**RYL1 – Note:Similar to RYL1 Ras-like GTP-binding protein RYL1 (Yarrowia lipolytica (strain CLIB 122 / E 150)), Yarrowia lipolytica [YALI_ATCC20460_E009450.1]**

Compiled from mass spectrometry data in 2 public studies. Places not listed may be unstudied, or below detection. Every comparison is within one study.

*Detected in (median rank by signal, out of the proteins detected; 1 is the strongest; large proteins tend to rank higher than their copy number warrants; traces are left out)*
- cultured cells	rank 830 of 4300 (2 studies, 260 to 1400)

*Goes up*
- Yarrowia lipolytica W29 cells in a time-course culture; 29 h vs 8 h: 1.3-fold (n=2)
- Yarrowia lipolytica W29 cells in a time-course culture; 50 h vs 8 h: 1.5-fold (n=3)